**HDAC6 Histone deacetylase 6, isoform G, Drosophila melanogaster**

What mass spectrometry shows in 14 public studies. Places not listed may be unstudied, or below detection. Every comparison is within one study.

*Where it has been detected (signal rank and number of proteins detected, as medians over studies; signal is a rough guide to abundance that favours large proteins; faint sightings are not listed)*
* head [#1400 of 5300 (3 studies, 1100 to 1600)]
* larva [#1500 of 5100 (2 studies)]
* prepupa [#2000 of 6900 (1 study)]
* whole body [#1400 of 3100 (3 studies, 1200 to 1600)]
* midgut [#940 of 1400 (1 study)]
* flight muscle [#1400 of 2200 (1 study)]
* testis [#3300 of 5700 (1 study)]

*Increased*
* dissected guts of adult male Drosophila melanogaster | P. entomophila infection (6 h) vs uninfected | 2.3-fold (n=5)
* dissected guts of adult male Drosophila melanogaster | P. entomophila infection (16 h) vs uninfected | 2.4-fold (n=5)
* dissected guts of adult female Drosophila melanogaster | P. entomophila infection (16 h) vs uninfected | 2.2-fold (n=5)

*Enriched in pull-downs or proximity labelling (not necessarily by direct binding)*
* NeutrAvidin pull-downs of biotinylated proteins from fat body of Drosophila melanogaster larvae 6 h after wing imaginal disc ablation | Golgi Mgat2-TurboID vs lacZ without TurboID | 2.1-fold (n=3)
* NeutrAvidin pull-downs of biotinylated proteins from fat body of Drosophila melanogaster larvae 6 h after wing imaginal disc ablation | cytosolic V5-TurboID vs lacZ without TurboID | 11-fold (n=3)
* NeutrAvidin pull-downs of biotinylated proteins from fat body of Drosophila melanogaster larvae 0 h after wing imaginal disc ablation | cytosolic V5-TurboID vs lacZ without TurboID | 7.5-fold (n=3)
* NeutrAvidin pull-downs of biotinylated proteins from fat body of non-ablated Drosophila melanogaster larvae, sampled at the 0 h time point | cytosolic V5-TurboID vs lacZ without TurboID | quantified only in cytosolic V5-TurboID (n=3)
* immunoprecipitates from synaptosome preparations of adult Drosophila melanogaster heads | anti-BRP immunoprecipitation vs IgG control | 8.3-fold (n=4)

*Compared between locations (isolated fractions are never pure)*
* Drosophila melanogaster | jump muscle vs flight muscle | 1.6-fold higher (n=2)